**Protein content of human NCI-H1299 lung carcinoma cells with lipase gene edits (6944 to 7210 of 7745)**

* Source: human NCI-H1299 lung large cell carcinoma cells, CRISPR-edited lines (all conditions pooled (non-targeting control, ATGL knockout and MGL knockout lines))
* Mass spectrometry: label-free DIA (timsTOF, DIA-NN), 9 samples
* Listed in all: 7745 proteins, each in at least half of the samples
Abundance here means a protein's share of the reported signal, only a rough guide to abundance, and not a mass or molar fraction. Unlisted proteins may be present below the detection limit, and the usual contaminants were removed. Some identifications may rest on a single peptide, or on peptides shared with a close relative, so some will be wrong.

6944. CLCN3 (H(+)/Cl(-) exchange transporter 3): 6 ppm
6945. ZEB2 (Zinc finger E-box-binding homeobox 2): 6 ppm
6946. ELOVL2 (Very long chain fatty acid elongase 2): 6 ppm
6947. ENPP1 (Ectonucleotide pyrophosphatase/phosphodiesterase family member 1): 6 ppm
6948. RMDN2 (Regulator of microtubule dynamics protein 2): 6 ppm
6949. FBLN1 (Fibulin-1): 6 ppm
6950. USP6NL (USP6 N-terminal-like protein): 6 ppm
6951. NAGPA (N-acetylglucosamine-1-phosphodiester alpha-N-acetylglucosaminidase): 6 ppm
6952. SMPD2 (Sphingomyelin phosphodiesterase 2): 6 ppm
6953. PDZD8 (PDZ domain-containing protein 8): 6 ppm
6954. GALT (Galactose-1-phosphate uridylyltransferase): 6 ppm
6955. TRAF7 (E3 ubiquitin-protein ligase TRAF7): 6 ppm
6956. CSNK1G1 (Casein kinase I isoform gamma-1): 5.9 ppm
6957. UVSSA (UV-stimulated scaffold protein A): 5.9 ppm
6958. SLC25A15 (Mitochondrial ornithine transporter 1): 5.9 ppm
6959. SH2B1 (SH2B adapter protein 1): 5.9 ppm
6960. BRI3 (Membrane protein BRI3): 5.9 ppm
6961. ZBTB24 (Zinc finger and BTB domain-containing protein 24): 5.9 ppm
6962. APBB1 (Amyloid beta precursor protein binding family B member 1): 5.9 ppm
6963. PPP1R9A (Neurabin-1): 5.9 ppm
6964. SEPTIN3 (Neuronal-specific septin-3): 5.9 ppm
6965. AGRN (Agrin): 5.9 ppm
6966. CBX2 (Chromobox protein homolog 2): 5.9 ppm
6967. CADPS2 (Calcium-dependent secretion activator 2): 5.9 ppm
6968. ADNP2 (Activity-dependent neuroprotector homeobox protein 2): 5.9 ppm
6969. NEK1 (Serine/threonine-protein kinase Nek1): 5.9 ppm
6970. C6orf89 (Bombesin receptor-activated protein C6orf89): 5.9 ppm
6971. TOPORS (E3 ubiquitin-protein ligase Topors): 5.9 ppm
6972. NDUFAF6 (NADH dehydrogenase (ubiquinone) complex I, assembly factor 6): 5.9 ppm
6973. CADM4 (Cell adhesion molecule 4): 5.9 ppm
6974. SHARPIN (Sharpin): 5.9 ppm
6975. TCTN3 (Tectonic-3): 5.9 ppm
6976. RBKS (Ribokinase): 5.9 ppm
6977. ATG4C (Cysteine protease ATG4C): 5.9 ppm
6978. PYGM (Glycogen phosphorylase, muscle form): 5.9 ppm
6979. PTPRJ (Receptor-type tyrosine-protein phosphatase eta): 5.9 ppm
6980. MAN1A2 (Mannosyl-oligosaccharide 1,2-alpha-mannosidase IB): 5.8 ppm
6981. PIGL (N-acetylglucosaminyl-phosphatidylinositol de-N-acetylase): 5.8 ppm
6982. MADD (MAP kinase-activating death domain protein): 5.8 ppm
6983. ITGB1BP1 (Integrin beta-1-binding protein 1): 5.8 ppm
6984. ELK3 (ETS domain-containing protein Elk-3): 5.8 ppm
6985. CDK11A (Cyclin-dependent kinase 11A): 5.8 ppm
6986. TMEM132A (Transmembrane protein 132A): 5.8 ppm
6987. NUDT15 (Nucleotide triphosphate diphosphatase NUDT15): 5.8 ppm
6988. KIFC3 (Kinesin-like protein KIFC3): 5.8 ppm
6989. SLC39A6 (Zinc transporter ZIP6): 5.8 ppm
6990. MYO9A (Unconventional myosin-IXa): 5.8 ppm
6991. INPP5E (Phosphatidylinositol polyphosphate 5-phosphatase type IV): 5.8 ppm
6992. FAM76A (Protein FAM76A): 5.8 ppm
6993. ZCCHC10 (Zinc finger CCHC domain-containing protein 10): 5.8 ppm
6994. FAM20B (Glycosaminoglycan xylosylkinase): 5.8 ppm
6995. NPHP4 (Nephrocystin-4): 5.8 ppm
6996. TUBD1 (Tubulin delta chain): 5.8 ppm
6997. LYSMD3 (LysM and putative peptidoglycan-binding domain-containing protein 3): 5.8 ppm
6998. CCDC71 (Coiled-coil domain-containing protein 71): 5.7 ppm
6999. NCR3LG1 (Natural cytotoxicity triggering receptor 3 ligand 1): 5.7 ppm
7000. GPSM1 (G-protein-signaling modulator 1): 5.7 ppm
7001. SLC25A25 (Mitochondrial adenyl nucleotide antiporter SLC25A25): 5.7 ppm
7002. ALDH1L2 (Mitochondrial 10-formyltetrahydrofolate dehydrogenase): 5.7 ppm
7003. MCOLN1 (Mucolipin-1): 5.7 ppm
7004. IFNGR1 (Interferon gamma receptor 1): 5.7 ppm
7005. TPGS1 (Tubulin polyglutamylase complex subunit 1): 5.7 ppm
7006. DTWD1 (tRNA-uridine aminocarboxypropyltransferase 1): 5.7 ppm
7007. OTUD5 (OTU domain-containing protein 5): 5.7 ppm
7008. ASH1L (Histone-lysine N-methyltransferase ASH1L): 5.7 ppm
7009. SMYD2 (N-lysine methyltransferase SMYD2): 5.7 ppm
7010. ABHD13 (Protein ABHD13): 5.7 ppm
7011. ARAP3 (Arf-GAP with Rho-GAP domain, ANK repeat and PH domain-containing protein 3): 5.7 ppm
7012. HEG1 (Protein HEG homolog 1): 5.7 ppm
7013. ARHGAP24 (Rho GTPase-activating protein 24): 5.7 ppm
7014. TDRD9 (ATP-dependent RNA helicase TDRD9): 5.7 ppm
7015. TMOD1 (Tropomodulin-1): 5.7 ppm
7016. KCTD2 (BTB/POZ domain-containing protein KCTD2): 5.7 ppm
7017. MAN2A2 (Alpha-mannosidase 2x): 5.7 ppm
7018. LRRC28 (Leucine-rich repeat-containing protein 28): 5.7 ppm
7019. IPPK (Inositol-pentakisphosphate 2-kinase): 5.7 ppm
7020. PRKACB (cAMP-dependent protein kinase catalytic subunit beta): 5.6 ppm
7021. WASF1 (Actin-binding protein WASF1): 5.6 ppm
7022. GALNT10 (Polypeptide N-acetylgalactosaminyltransferase 10): 5.6 ppm
7023. TMCC3 (Transmembrane and coiled-coil domain protein 3): 5.6 ppm
7024. KAT6A (Histone acetyltransferase KAT6A): 5.6 ppm
7025. PARVB (Beta-parvin): 5.6 ppm
7026. RBM4B (RNA-binding protein 4B): 5.6 ppm
7027. EPC2 (Enhancer of polycomb homolog 2): 5.6 ppm
7028. SLX4 (Structure-specific endonuclease subunit SLX4): 5.6 ppm
7029. PNMA8A (Paraneoplastic antigen-like protein 8A): 5.5 ppm
7030. HYLS1 (Centriolar and ciliogenesis-associated protein HYLS1): 5.5 ppm
7031. ASPHD1 (Aspartate beta-hydroxylase domain-containing protein 1): 5.5 ppm
7032. HMGN3 (High mobility group nucleosome-binding domain-containing protein 3): 5.5 ppm
7033. AKTIP (AKT-interacting protein): 5.5 ppm
7034. TSTD2 (Thiosulfate sulfurtransferase/rhodanese-like domain-containing protein 2): 5.5 ppm
7035. PTPN14 (Tyrosine-protein phosphatase non-receptor type 14): 5.5 ppm
7036. TEFM (Transcription elongation factor, mitochondrial): 5.5 ppm
7037. PCNX3 (Pecanex-like protein 3): 5.5 ppm
7038. REX1BD (Required for excision 1-B domain-containing protein): 5.5 ppm
7039. REPIN1 (DNA-binding protein REPIN1): 5.5 ppm
7040. TTPA (Alpha-tocopherol transfer protein): 5.5 ppm
7041. RAB40C (Ras-related protein Rab-40C): 5.5 ppm
7042. CRCP (DNA-directed RNA polymerase III subunit RPC9): 5.5 ppm
7043. ZNF410 (Zinc finger protein 410): 5.5 ppm
7044. PRKAB2 (5'-AMP-activated protein kinase subunit beta-2): 5.5 ppm
7045. DNAJC25 (DnaJ homolog subfamily C member 25): 5.5 ppm
7046. SNAPC5 (snRNA-activating protein complex subunit 5): 5.5 ppm
7047. COL6A2 (Collagen alpha-2(VI) chain): 5.5 ppm
7048. MOCOS (Molybdenum cofactor sulfurase): 5.5 ppm
7049. POLK (DNA polymerase kappa): 5.4 ppm
7050. GLIPR2 (Golgi-associated plant pathogenesis-related protein 1): 5.4 ppm
7051. AKAP7 (A-kinase anchor protein 7 isoform gamma): 5.4 ppm
7052. NPHP3 (Nephrocystin-3): 5.4 ppm
7053. MAFK (Transcription factor MafK): 5.4 ppm
7054. FBXL8 (F-box/LRR-repeat protein 8): 5.4 ppm
7055. KATNBL1 (KATNB1-like protein 1): 5.4 ppm
7056. CCDC8 (Coiled-coil domain-containing protein 8): 5.4 ppm
7057. DMPK (Myotonin-protein kinase): 5.4 ppm
7058. DCAF5 (DDB1- and CUL4-associated factor 5): 5.4 ppm
7059. OSGIN1 (Oxidative stress-induced growth inhibitor 1): 5.4 ppm
7060. LARP6 (La-related protein 6): 5.4 ppm
7061. TTC14 (Tetratricopeptide repeat protein 14): 5.4 ppm
7062. ITPKA (Inositol-trisphosphate 3-kinase A): 5.4 ppm
7063. RAC2 (Ras-related C3 botulinum toxin substrate 2): 5.4 ppm
7064. ITPRIPL2 (Inositol 1,4,5-trisphosphate receptor-interacting protein-like 2): 5.4 ppm
7065. RSRC1 (Serine/Arginine-related protein 53): 5.4 ppm
7066. UNC119 (Protein unc-119 homolog A): 5.4 ppm
7067. CCDC32 (Coiled-coil domain-containing protein 32): 5.3 ppm
7068. COA5 (Cytochrome c oxidase assembly factor 5): 5.3 ppm
7069. FASTKD3 (FAST kinase domain-containing protein 3, mitochondrial): 5.3 ppm
7070. SPIN4 (Spindlin-4): 5.3 ppm
7071. XPR1 (Solute carrier family 53 member 1): 5.3 ppm
7072. DYNLT2B (Dynein light chain Tctex-type protein 2B): 5.3 ppm
7073. PRR14 (Proline-rich protein 14): 5.3 ppm
7074. SGMS1 (Phosphatidylcholine:ceramide cholinephosphotransferase 1): 5.3 ppm
7075. PIAS1 (E3 SUMO-protein ligase PIAS1): 5.3 ppm
7076. EIF2AK1 (Eukaryotic translation initiation factor 2-alpha kinase 1): 5.3 ppm
7077. ZNF526 (Zinc finger protein 526): 5.3 ppm
7078. KLHL15 (Kelch-like protein 15): 5.3 ppm
7079. FAM110A (Protein FAM110A): 5.3 ppm
7080. ESCO2 (N-acetyltransferase ESCO2): 5.3 ppm
7081. DEF8 (Differentially expressed in FDCP 8 homolog): 5.3 ppm
7082. C1QTNF3 (Complement C1q tumor necrosis factor-related protein 3): 5.3 ppm
7083. WIPI1 (WD repeat domain phosphoinositide-interacting protein 1): 5.3 ppm
7084. STK32C (Serine/threonine-protein kinase 32C): 5.3 ppm
7085. MT1X (Metallothionein-1X): 5.3 ppm
7086. SP110 (Sp110 nuclear body protein): 5.3 ppm
7087. TRAIP (E3 ubiquitin-protein ligase TRAIP): 5.3 ppm
7088. ST3GAL4 (CMP-N-acetylneuraminate-beta-galactosamide-alpha-2,3-sialyltransferase 4): 5.3 ppm
7089. PRXL2B (Prostamide/prostaglandin F synthase): 5.2 ppm
7090. JMJD7 (Bifunctional peptidase and (3S)-lysyl hydroxylase JMJD7): 5.2 ppm
7091. SLC25A44 (Solute carrier family 25 member 44): 5.2 ppm
7092. LIAT1 (Protein LIAT1): 5.2 ppm
7093. SNAP47 (Synaptosomal-associated protein 47): 5.2 ppm
7094. ZFP36 (mRNA decay activator protein ZFP36): 5.2 ppm
7095. UBXN2B (UBX domain-containing protein 2B): 5.2 ppm
7096. FCHSD1 (F-BAR and double SH3 domains protein 1): 5.2 ppm
7097. ZBTB1 (Zinc finger and BTB domain-containing protein 1): 5.2 ppm
7098. RASSF3 (Ras association domain-containing protein 3): 5.2 ppm
7099. ZNF316 (Zinc finger protein 316): 5.2 ppm
7100. CEP152 (Centrosomal protein of 152 kDa): 5.2 ppm
7101. ADCY3 (Adenylate cyclase type 3): 5.2 ppm
7102. ZBTB9 (Zinc finger and BTB domain-containing protein 9): 5.2 ppm
7103. BBS7 (BBSome complex member BBS7): 5.2 ppm
7104. PTOV1 (Prostate tumor-overexpressed gene 1 protein): 5.2 ppm
7105. NR1H2 (Oxysterols receptor LXR-beta): 5.2 ppm
7106. SNX19 (Sorting nexin-19): 5.2 ppm
7107. NAGLU (Alpha-N-acetylglucosaminidase): 5.2 ppm
7108. CEBPB (CCAAT/enhancer-binding protein beta): 5.1 ppm
7109. DEPDC1B (DEP domain-containing protein 1B): 5.1 ppm
7110. FUT4 (Alpha-(1,3)-fucosyltransferase 4): 5.1 ppm
7111. PLSCR1 (Phospholipid scramblase 1): 5.1 ppm
7112. ARL4A (ADP-ribosylation factor-like protein 4A): 5.1 ppm
7113. HOMER2 (Homer protein homolog 2): 5.1 ppm
7114. TM7SF2 (Delta(14)-sterol reductase TM7SF2): 5.1 ppm
7115. PPTC7 (Protein phosphatase PTC7 homolog): 5.1 ppm
7116. GGT7 (Glutathione hydrolase 7): 5.1 ppm
7117. AIF1L (Allograft inflammatory factor 1-like): 5.1 ppm
7118. FGD4 (FYVE, RhoGEF and PH domain-containing protein 4): 5.1 ppm
7119. STARD10 (START domain-containing protein 10): 5.1 ppm
7120. KCNN4 (Intermediate conductance calcium-activated potassium channel protein 4): 5.1 ppm
7121. RPGR (X-linked retinitis pigmentosa GTPase regulator): 5.1 ppm
7122. PAN2 (PAN2-PAN3 deadenylation complex catalytic subunit PAN2): 5.1 ppm
7123. ID3 (DNA-binding protein inhibitor ID-3): 5.1 ppm
7124. CEMIP2 (Cell surface hyaluronidase CEMIP2): 5.1 ppm
7125. JAK2 (Tyrosine-protein kinase JAK2): 5.1 ppm
7126. SSH1 (Protein phosphatase Slingshot homolog 1): 5.1 ppm
7127. HMBOX1 (Homeobox-containing protein 1): 5.1 ppm
7128. HEXIM2 (Protein HEXIM2): 5.1 ppm
7129. KCTD3 (BTB/POZ domain-containing protein KCTD3): 5.1 ppm
7130. CDC42BPA (Serine/threonine-protein kinase MRCK alpha): 5.1 ppm
7131. C1orf43 (Protein C1orf43): 5.1 ppm
7132. VPS54 (Vacuolar protein sorting-associated protein 54): 5.1 ppm
7133. AREL1 (Apoptosis-resistant E3 ubiquitin protein ligase 1): 5 ppm
7134. DOCK4 (Dedicator of cytokinesis protein 4): 5 ppm
7135. NR2C1 (Nuclear receptor subfamily 2 group C member 1): 5 ppm
7136. UBXN8 (UBX domain-containing protein 8): 5 ppm
7137. ARL4C (ADP-ribosylation factor-like protein 4C): 5 ppm
7138. ICE1 (Little elongation complex subunit 1): 5 ppm
7139. GDPGP1 (GDP-D-glucose phosphorylase 1): 5 ppm
7140. PACS2 (Phosphofurin acidic cluster sorting protein 2): 5 ppm
7141. SUPT7L (STAGA complex 65 subunit gamma): 5 ppm
7142. KDELR3 (ER lumen protein-retaining receptor 3): 5 ppm
7143. FAM89B (Leucine repeat adapter protein 25): 5 ppm
7144. TEN1 (CST complex subunit TEN1): 5 ppm
7145. ZNF655 (Zinc finger protein 655): 5 ppm
7146. KLHL20 (Kelch-like protein 20): 5 ppm
7147. NRSN2 (Neurensin-2): 5 ppm
7148. STYX (Serine/threonine/tyrosine-interacting protein): 5 ppm
7149. LSR (Lipolysis-stimulated lipoprotein receptor): 5 ppm
7150. UBE3B (Ubiquitin-protein ligase E3B): 5 ppm
7151. CTDSPL (CTD small phosphatase-like protein): 5 ppm
7152. HECTD4 (Probable E3 ubiquitin-protein ligase HECTD4): 5 ppm
7153. SLC30A6 (Zinc transporter 6): 4.9 ppm
7154. LIN52 (Protein lin-52 homolog): 4.9 ppm
7155. CDC25A (M-phase inducer phosphatase 1): 4.9 ppm
7156. CENPL (Centromere protein L): 4.9 ppm
7157. ATG10 (Ubiquitin-like-conjugating enzyme ATG10): 4.9 ppm
7158. SLC49A4 (Solute carrier family 49 member 4): 4.9 ppm
7159. SLC35B1 (Solute carrier family 35 member B1): 4.9 ppm
7160. MXRA7 (Matrix-remodeling-associated protein 7): 4.9 ppm
7161. PKP3 (Plakophilin-3): 4.9 ppm
7162. CCDC9B (Coiled-coil domain-containing protein 9B): 4.9 ppm
7163. NPRL2 (GATOR1 complex protein NPRL2): 4.9 ppm
7164. SBF2 (Myotubularin-related protein 13): 4.9 ppm
7165. SERAC1 (Protein SERAC1): 4.9 ppm
7166. CSGALNACT2 (Chondroitin sulfate N-acetylgalactosaminyltransferase 2): 4.9 ppm
7167. TENT4A (Terminal nucleotidyltransferase 4A): 4.8 ppm
7168. CRYL1 (Lambda-crystallin homolog): 4.8 ppm
7169. TYSND1 (Peroxisomal leader peptide-processing protease): 4.8 ppm
7170. PLCL2 (Inactive phospholipase C-like protein 2): 4.8 ppm
7171. MAP3K5 (Mitogen-activated protein kinase kinase kinase 5): 4.8 ppm
7172. CD302 (CD302 antigen): 4.8 ppm
7173. TSPAN4 (Tetraspanin-4): 4.8 ppm
7174. RC3H2 (Roquin-2): 4.8 ppm
7175. MFSD14B (Hippocampus abundant transcript-like protein 1): 4.8 ppm
7176. DENND1A (DENN domain-containing protein 1A): 4.8 ppm
7177. IL17RA (Interleukin-17 receptor A): 4.8 ppm
7178. PTPDC1 (Protein tyrosine phosphatase domain-containing protein 1): 4.8 ppm
7179. TMEM156 (Transmembrane protein 156): 4.8 ppm
7180. DAP (Death-associated protein 1): 4.8 ppm
7181. CYFIP2 (Cytoplasmic FMR1-interacting protein 2): 4.7 ppm
7182. ATG4A (Cysteine protease ATG4A): 4.7 ppm
7183. BCHE (Cholinesterase): 4.7 ppm
7184. TTC32 (Tetratricopeptide repeat protein 32): 4.7 ppm
7185. RHBDF2 (Inactive rhomboid protein 2): 4.7 ppm
7186. EFNA5 (Ephrin-A5): 4.7 ppm
7187. JADE1 (Protein Jade-1): 4.7 ppm
7188. FCHSD2 (F-BAR and double SH3 domains protein 2): 4.7 ppm
7189. BTBD1 (BTB/POZ domain-containing protein 1): 4.7 ppm
7190. ABHD3 (Phospholipase ABHD3): 4.7 ppm
7191. C3orf38 (Uncharacterized protein C3orf38): 4.7 ppm
7192. MANBAL (Protein MANBAL): 4.7 ppm
7193. ZFHX3 (Zinc finger homeobox protein 3): 4.7 ppm
7194. SAMD4A (Protein Smaug homolog 1): 4.7 ppm
7195. MYO5B (Unconventional myosin-Vb): 4.7 ppm
7196. TAB3 (TGF-beta-activated kinase 1 and MAP3K7-binding protein 3): 4.7 ppm
7197. KDELR2 (ER lumen protein-retaining receptor 2): 4.7 ppm
7198. USP38 (Ubiquitin carboxyl-terminal hydrolase 38): 4.7 ppm
7199. TFDP1 (Transcription factor Dp-1): 4.7 ppm
7200. GAS2L1 (GAS2-like protein 1): 4.7 ppm
7201. TRIM59 (Tripartite motif-containing protein 59): 4.7 ppm
7202. ITPR1 (Inositol 1,4,5-trisphosphate-gated calcium channel ITPR1): 4.6 ppm
7203. MRTFA (Myocardin-related transcription factor A): 4.6 ppm
7204. BRWD1 (Bromodomain and WD repeat-containing protein 1): 4.6 ppm
7205. LYSMD1 (LysM and putative peptidoglycan-binding domain-containing protein 1): 4.6 ppm
7206. ZNF8 (Zinc finger protein 8): 4.6 ppm
7207. PNPLA8 (Calcium-independent phospholipase A2-gamma): 4.6 ppm
7208. TRMT61B (tRNA (adenine(58)-N(1))-methyltransferase, mitochondrial): 4.6 ppm
7209. CEP15 (Centrosomal protein 15): 4.6 ppm
7210. MEX3C (RNA-binding E3 ubiquitin-protein ligase MEX3C): 4.6 ppm